PP_1752, Polyphosphate kinase-2-related domain-containing protein in Pseudomonas putida

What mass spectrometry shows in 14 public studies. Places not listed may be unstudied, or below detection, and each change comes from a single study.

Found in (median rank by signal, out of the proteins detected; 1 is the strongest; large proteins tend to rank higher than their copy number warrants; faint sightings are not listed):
cultured cells  no. 480 of 2000 (14 studies, middle half 370 to 540)

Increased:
Pseudomonas putida KT2440 wild-type strain cultures; glucose with acetate vs glucose alone: 1.6x (n=3)
Pseudomonas putida KT2440 engineered strain 2595; 48 h vs 8 h in deepwell plates: 2x (n=3)
Pseudomonas putida KT2440 isoprenol-producing CRISPRi strains; CRISPRi of PP_0812, PP_0815 vs control strain: 1.6x (n=3)
Pseudomonas putida KT2440 CRISPRi strains engineered for isoprenol production; CRISPRi PP_0814+PP_0815+PP_1506 vs control strain: 1.6x (n=3)

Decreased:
genome-reduced Pseudomonas putida KT2440 SEM1.4 cells grown on acetate minimal medium; acetate-evolved clone vs parental strain, both grown in 100 mM acetate: 4x (n=4)
genome-reduced Pseudomonas putida KT2440 SEM1.4 cells grown on acetate minimal medium; gacA E197K and fabB L77P double mutant vs parental strain, both grown in 100 mM acetate: 3.4x (n=4)